**TMEM260 Protein O-mannosyl-transferase TMEM260 in Homo sapiens**

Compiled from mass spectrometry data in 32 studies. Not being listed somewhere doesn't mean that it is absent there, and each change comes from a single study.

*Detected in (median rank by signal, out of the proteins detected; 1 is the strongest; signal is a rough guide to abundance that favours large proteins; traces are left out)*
hepatocytes; rank 2800 of 5200 (1 study)
HAP1 cells; rank 4100 of 7800 (2 studies, 2900 to 5200)
proximal tubular epithelial cells; rank 3700 of 6400 (1 study)
blastocyst; rank 3700 of 5800 (1 study)
cultured cancer cells; rank 4600 of 8300 (1 study)
organotypic epidermis; rank 4200 of 6700 (1 study)
2-cell embryo; rank 4100 of 6100 (1 study)
NCI-H660 cells; rank 5700 of 9500 (1 study)
retinal pigment epithelium; rank 4900 of 7100 (1 study)
MCF-7 cells; rank 5200 of 7900 (2 studies, 5100 to 5300)
IMR-90 cells; rank 5100 of 7500 (1 study)
D283 Med cells; rank 6200 of 9600 (1 study)

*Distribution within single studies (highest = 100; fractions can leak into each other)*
HCC1419 cells 100, CAL-51 cells 74, HCC38 cells 70, HCC1143 cells 68, down to MDA-MB-157 cells 42
Kasumi-10 cells 100, MHH-CALL-4 cells 98, COG-LL-394h cells 75, SEM cells 75, down to Jurkat cells 14

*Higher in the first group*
osteogenic induction for 14 days vs growth medium (day 0), mock control cells, in human ASC/TERT1 adipose-derived mesenchymal stem cells carrying an empty vector: 1.9-fold (n=3)
14 days of differentiation (PBS) vs undifferentiated, in human neural stem cells differentiated in culture for 14 days vs human neural stem cells in culture: quantified only in PBS (n=3)
chronic heat stress 39 °C for 4 days vs 37 °C, wild type, in human HEK293T cells: 1.6-fold (n=3)
chronic heat stress 39 °C for 4 days vs 37 °C, Hsp90α knockout, in human HEK293T cells: 1.6-fold (n=3)
replicative senescent vs proliferative, both ATP-supplemented, in NP-40-soluble fraction of human IMR90 lung fibroblasts: 1.5-fold (n=4)
Inflachromene (5 days) vs untreated, in proliferative early-passage human IMR90 lung fibroblasts: 1.8-fold (n=3)
serum starvation (0.01% FBS, 1 day) vs complete medium, in proliferative early-passage human IMR90 lung fibroblasts: 1.7-fold (n=3)
Ngn2-induced neurons (18 days) vs hiPSCs, in human hiPSC-derived Ngn2-induced neurons vs human hiPSCs: 3-fold (n=2)
day 2 vs day 0 of neuronal differentiation, in H9 human embryonic stem cells differentiating into induced neurons by NGN2 induction: 1.3-fold (n=2)
day 4 vs day 0 of neuronal differentiation, in H9 human embryonic stem cells differentiating into induced neurons by NGN2 induction: 1.9-fold (n=2)
day 6 vs day 0 of neuronal differentiation, in H9 human embryonic stem cells differentiating into induced neurons by NGN2 induction: 1.9-fold (n=2)
day 8 vs day 0 of neuronal differentiation, in H9 human embryonic stem cells differentiating into induced neurons by NGN2 induction: 1.9-fold (n=2); this study has 2 more such comparisons
ATG12 knockout vs wild type, in human H9 embryonic stem cell-derived induced neurons at day 20 of differentiation: 1.3-fold (n=4)
day 7 of neuronal induction vs undifferentiated iPSCs, in human iPSC-derived cells carrying doxycycline-inducible NGN2, cultured feeder-free: 1.9-fold (n=3)
day 14 of neuronal induction vs undifferentiated iPSCs, in human iPSC-derived cells carrying doxycycline-inducible NGN2, cultured feeder-free: 3-fold (n=3)
day 17 of differentiation vs day 0, in human induced pluripotent stem cells differentiated into keratinocytes in culture: 1.9-fold (n=5)
day 5 vs day 3 of doxycycline-induced NGN3 differentiation, in human NGN3-inducible iPSC-derived neurons (NGN3m line) differentiated in culture: quantified only in Day 5 (n=3)
HSV-1 (MOI 0.1, 5 days) vs mock infection, in human iPSC-derived (KOLF2.1J) neurons differentiated for 21 days: 1.6-fold (n=3)
day 21 of differentiation vs day 0 iPSCs, in human Ff-I01 iPSCs differentiated into hepatocyte-like cells in 2D culture: 1.8-fold (n=3)
compound T (48 h) vs DMSO, in human LNCaP cells: 1.8-fold (n=3)
sotorasib (5 days) vs DMSO, in human pancreatic ductal adenocarcinoma cells: 1.8-fold (n=3)
signet ring carcinoma cells vs non-cancerous epithelial cells, in laser-microdissected cells from formalin-fixed prostate tissue of a patient with signet ring cell carcinoma: 2-fold (n=3)
differentiation for 10 days vs undifferentiated, wild type, in human SH-SY5Y neuroblastoma cells: 2.2-fold (n=3)
reconditioning with whole blood vs decellularized, in tissue-engineered human veins: 1.7-fold (n=15)
aging vs control, in human WI-38 fibroblast cells: 1.7-fold

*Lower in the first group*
iPSC 201B7 vs parental dermal fibroblasts, in human induced pluripotent stem cells 201B7 vs human dermal fibroblasts HDF1388 in culture: 4.6-fold (n=3)
48 h after enzymatic dissociation vs undissociated monolayer, in human induced pluripotent stem cell-derived retinal pigment epithelium monolayers: 1.5-fold (n=3)

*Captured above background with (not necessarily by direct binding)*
673A-MA probe pull-down vs DMSO no-probe control, in streptavidin pull-downs from human cells with doxycycline-induced NRAS Q61R expression after 14 days of senescence induction: quantified only in 673A-MA probe (n=4)